RBCS-1A Ribulose bisphosphate carboxylase small subunit 1A, chloroplastic in Arabidopsis thaliana

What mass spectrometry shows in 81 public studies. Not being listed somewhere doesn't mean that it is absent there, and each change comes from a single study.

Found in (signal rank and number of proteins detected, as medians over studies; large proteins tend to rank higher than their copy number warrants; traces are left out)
* whole plant — #2 of 4600 (5 studies, 1 to 10)
* seedling (Arabidopsis thaliana with Actinacidiphila bryophytorum) — #3 of 2400 (1 study)
* seedling — #5 of 3800 (19 studies, middle half 2 to 26)
* leaf epidermis — #5 of 3700 (1 study)
* seedling (Arabidopsis thaliana with Actinacidiphila cocklensis) — #4 of 2400 (1 study)
* leaf epidermis (Arabidopsis thaliana with Fusarium graminearum) — #5 of 3600 (1 study)
* shoot — #6 of 4100 (6 studies, 3 to 9)
* leaf — #6 of 2100 (17 studies, middle half 4 to 17)
* rosette — #8 of 2500 (5 studies, 3 to 22)
* dry seed — #120 of 2800 (1 study)
* seed — #160 of 1400 (3 studies, 75 to 180)
* mature pollen — #300 of 3700 (1 study)
* root — #570 of 4700 (6 studies, 180 to 1900)
* cell suspension culture — #610 of 4800 (1 study)
* embryo — #470 of 1900 (1 study)
* phyllosphere (Methylobacterium extorquens with Arabidopsis thaliana) — #530 of 2200 (1 study)
* cultured cells — #980 of 3500 (1 study)

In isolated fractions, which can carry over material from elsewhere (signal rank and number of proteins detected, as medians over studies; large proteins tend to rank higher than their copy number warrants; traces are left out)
* leaf, ammonium sulfate fraction — #2 of 1300 (1 study)
* leaf apoplast, apoplastic fluid (Arabidopsis thaliana with Albugo laibachii) — #5 of 2000 (1 study)
* leaf, cell wall — #10 of 2300 (1 study)
* leaf, membranes — #11 of 2600 (1 study)
* leaf apoplast, apoplastic fluid (Arabidopsis thaliana with Albugo candida) — #17 of 2000 (1 study)
* leaf, chloroplasts — #30 of 1400 (1 study)
* leaf apoplast, apoplastic fluid — #34 of 1400 (2 studies, 5 to 63)
* hypocotyl, membranes — #28 of 910 (1 study)
* leaf nuclei, nuclear extract — #55 of 1600 (1 study)
* shoot, thylakoids — #92 of 2600 (1 study)
* hypocotyl, cytosol — #140 of 2900 (1 study)
* seed, monosomes — #270 of 6300 (1 study)
* leaf, thylakoid membranes — #120 of 1100 (3 studies, 56 to 290)
* cotyledon, soluble fraction — #220 of 1800 (1 study)
* inflorescence, nuclei-enriched extract — #310 of 3200 (1 study)
* seedling, heat-stable proteome — #160 of 650 (1 study)
* chloroplasts — #320 of 2000 (2 studies, 38 to 600)
* cell suspension culture, soluble fraction — #720 of 6000 (1 study)
* seed, polysomes — #840 of 5300 (1 study)

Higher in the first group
* 48 h vs 26 h after imbibition [seeds of Arabidopsis thaliana Col-0]: 1.9x (n=3)
* 72 h vs 48 h after imbibition [seeds of Arabidopsis thaliana Col-0]: 4.1x (n=3)
* 8 h white light vs 0 h (etiolated) [whole seedlings of Arabidopsis thaliana Col-0 grown 3 days in the dark]: 2x (n=3)
* 12 h white light vs 0 h (etiolated) [whole seedlings of Arabidopsis thaliana Col-0 grown 3 days in the dark]: 2.5x (n=3)
* 24 h white light vs 0 h (etiolated) [whole seedlings of Arabidopsis thaliana Col-0 grown 3 days in the dark]: 8.3x (n=3)
* 48 h white light vs 0 h (etiolated) [whole seedlings of Arabidopsis thaliana Col-0 grown 3 days in the dark]: 19x (n=3); this study has 2 more such comparisons
* light-grown vs dark-grown [Arabidopsis thaliana cell suspension cultures]: 6.3x (n=4)

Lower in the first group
* phosphate vs phosphate-starved [Arabidopsis thaliana suspension cell cultures]: 1.9x (n=4)
* simultaneous copper and iron deficiency vs control [rosette leaves of hydroponically grown Arabidopsis thaliana Col-0 plants]: 1.7x (n=4)
* 26 h vs 6 h after imbibition [seeds of Arabidopsis thaliana Col-0]: 1.5x (n=3)
* imbibed (48 h) vs after-ripened seeds, monosomal fraction [seeds of Arabidopsis thaliana accession Cvi-0]: 3.1x (n=3)
* gun1-101 clpc1 double mutant (20 days) vs wild type (11 days) [seedlings of Arabidopsis thaliana Col-0]: 3.9x (n=3)
* bpg2-2 mutant vs wild type [3-day-old Arabidopsis thaliana seedlings]: 3.2x (n=3)
* bpg2 mutant with heterozygous uS10c deletion vs wild type [3-day-old Arabidopsis thaliana seedlings]: 9.7x (n=3)
* lincomycin vs untreated, in Col-0 [6-day-old Arabidopsis thaliana Col-0 seedlings]: 99x (n=3)
* lincomycin vs untreated, in gun1-102 mutant [6-day-old Arabidopsis thaliana gun1-102 mutant seedlings]: 75x (n=3)
* var1-1 mutant vs wild type, under cold stress at 12 °C [whole Arabidopsis thaliana plants]: 7.9x (n=3)
* nitrogen starvation vs control with nitrogen [Arabidopsis thaliana Col-0 plants]: 3.3x (n=4)
* carbon starvation vs control with carbon, in atg5 knockout [Arabidopsis thaliana plants]: 1.7x (n=4)
* nitrogen starvation vs control with nitrogen, in atg5 knockout [Arabidopsis thaliana plants]: 8.7x (n=4)
* carbon starvation vs control with carbon, in atg7 knockout [Arabidopsis thaliana plants]: 1.7x (n=4); this study has 3 more such comparisons

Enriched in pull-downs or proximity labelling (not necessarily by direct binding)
* NRPD1-3xFLAG pull-down vs nrpd1-3 mutant without tag [anti-FLAG pull-downs from flowers of Arabidopsis thaliana]: 4.9x (n=3)
* ERC1-TurboID pull-down vs TurboID alone [streptavidin pull-downs of biotinylated proteins from Arabidopsis thaliana seedlings expressing TurboID]: 3.5x (n=3)

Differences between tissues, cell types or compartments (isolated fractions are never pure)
* purified trichomes vs trichome-depleted leaf [Arabidopsis thaliana]: 21x lower (n=4)